## VIT_11s0037g00080 (40S ribosomal protein S12), Vitis vinifera [F6HYI6]

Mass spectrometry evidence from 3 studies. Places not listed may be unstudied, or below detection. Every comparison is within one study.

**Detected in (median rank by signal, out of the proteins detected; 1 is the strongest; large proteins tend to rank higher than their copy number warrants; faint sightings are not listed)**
  leaf petiole (Vitis vinifera with Grapevine red blotch virus); #190 of 4000 (1 study)
  leaf petiole; #280 of 3900 (1 study)
  berry mesocarp; #450 of 1400 (1 study)
  berry skin (Vitis vinifera with Vitis berlandieri with Vitis riparia); #450 of 1000 (1 study)
  berry skin; #490 of 1000 (1 study)
  berry skin (Vitis vinifera with Vitis labrusca); #470 of 820 (1 study)
  leaf; #1300 of 2900 (1 study)
  leaf (Vitis vinifera with Grapevine red blotch virus); #1500 of 3000 (1 study)
  young leaf (Vitis vinifera with Grapevine red blotch virus); #1400 of 2400 (1 study)

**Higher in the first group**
  berry mesocarp of Niagara Rosada grapevine | post-veraison vs veraison | 1.5× (n=3)

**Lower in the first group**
  berry mesocarp of Niagara Rosada grapevine | veraison vs pre-veraison | 2.1× (n=3)